Title: T-complex protein 1 subunit theta (cct8.L) in Xenopus laevis [Q7ZTL5]

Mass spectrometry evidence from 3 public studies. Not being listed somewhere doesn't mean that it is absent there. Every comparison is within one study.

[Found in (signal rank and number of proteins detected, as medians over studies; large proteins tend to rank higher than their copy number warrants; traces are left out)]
• oocytes — #100 of 5100 (1 study)
• animal cap blastomeres — #110 of 740 (1 study)

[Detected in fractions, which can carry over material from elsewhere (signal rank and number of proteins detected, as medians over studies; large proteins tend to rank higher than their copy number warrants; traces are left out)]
• egg extract, sucrose gradient fraction — #35 of 2000 (1 study)